# Rattus norvegicus Pam16 – Presequence translocase associated motor 16 [D3ZZV1]

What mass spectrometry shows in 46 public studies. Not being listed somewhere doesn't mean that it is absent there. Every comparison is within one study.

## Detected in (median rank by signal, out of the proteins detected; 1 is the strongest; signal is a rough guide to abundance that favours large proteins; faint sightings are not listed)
• kidney tubules | #770 of 5900 (1 study)
• glomerulus | #1200 of 6200 (1 study)
• left ventricle | #1100 of 5400 (1 study)
• R28 cells | #1100 of 4200 (1 study)
• INS-1E cells | #1700 of 10000 (1 study)
• right ventricle | #1300 of 5300 (1 study)
• heart | #1400 of 4500 (6 studies, 920 to 2200)
• right atrium | #1700 of 5700 (1 study)
• heart left ventricle | #1300 of 3300 (4 studies, 1100 to 2000)
• nucleus accumbens | #2000 of 5900 (2 studies, 1800 to 2300)
• cardiomyocytes | #1900 of 4700 (2 studies, 1000 to 2800)
• left atrium | #2200 of 5600 (1 study)
• frontal cortex | #2300 of 5800 (2 studies, 1600 to 3000)
• hippocampus | #2300 of 5600 (5 studies, 1800 to 3000)
• spermatids | #2000 of 4200 (1 study)
• liver | #1900 of 3700 (5 studies, 1200 to 2300)
• NR8383 cells | #2400 of 6000 (1 study)
• testis | #2500 of 5600 (1 study)
• spermatocytes | #2200 of 4300 (1 study)
• bone marrow mesenchymal stromal cells | #3000 of 7300 (1 study)
• kidney | #3300 of 7300 (3 studies, 1800 to 4600)
• RCS cells | #2200 of 3400 (1 study)
• atrial cardiomyocytes | #2600 of 4400 (1 study)
• oligodendrocyte precursor cells | #2300 of 3400 (1 study)
• cortical neurons | #2800 of 4700 (1 study)
• cultured neuronal cells | #3400 of 6300 (1 study)
• Sertoli cells | #3100 of 4400 (1 study)
• primitive heart tube | #4200 of 7100 (1 study)
• spinal cord | #4100 of 6700 (2 studies, 3800 to 4400)
• heart primordium | #4400 of 7200 (1 study)

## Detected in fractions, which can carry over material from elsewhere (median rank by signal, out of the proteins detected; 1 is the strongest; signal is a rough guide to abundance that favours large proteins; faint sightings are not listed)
• INS-1E cells, membranes | #920 of 9300 (1 study)
• right ventricle, mitochondria | #540 of 2500 (1 study)
• liver, microsomes | #1600 of 5400 (1 study)

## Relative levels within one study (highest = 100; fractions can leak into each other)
• left ventricle 100, right ventricle 82, right atrium 42, left atrium 23
• fractions of INS-1E cells: membranes 100, whole 49, nucleus 9

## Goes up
• angiotumoroid (tumor cells plus microvascular fragments) vs tumor cell spheroid [angiotumoroids of primary rat breast tumor cells co-cultured with adipose-derived microvascular fragments in low-attachment culture vs spheroids of primary rat breast tumor cells grown in low-attachment culture]: 1.7x (n=4)
• angiotumoroid (tumor cells plus microvascular fragments) vs microvascular fragment spheroid [angiotumoroids of primary rat breast tumor cells co-cultured with adipose-derived microvascular fragments in low-attachment culture vs spheroids of rat adipose-derived microvascular fragments grown in low-attachment culture]: 1.9x (n=4)
• 7-day myotubes vs undifferentiated myoblasts [membrane-enriched fraction of rat L6 myoblast cell line differentiated into myotubes]: 1.4x (n=3)

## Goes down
• Tbx18 transduction vs GFP transduction [neonatal rat ventricular myocytes in culture]: 1.5x (n=5)

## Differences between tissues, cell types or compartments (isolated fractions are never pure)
• membrane fraction vs total lysate [Rattus norvegicus INS-1E cells]: 1.7x higher (n=3)
• nucleus vs total lysate [Rattus norvegicus INS-1E cells]: 5.5x lower (n=3)
• tubules vs glomeruli, after ex vivo perifusion [Rattus norvegicus]: 2.5x higher (n=3)
• left atrium vs left ventricle [heart tissue of rats]: 3.6x lower (n=3)
• right atrium vs right ventricle [heart tissue of rats]: 1.8x lower (n=3)
• testis vs kidney [Rattus norvegicus]: 1.8x higher (n=4)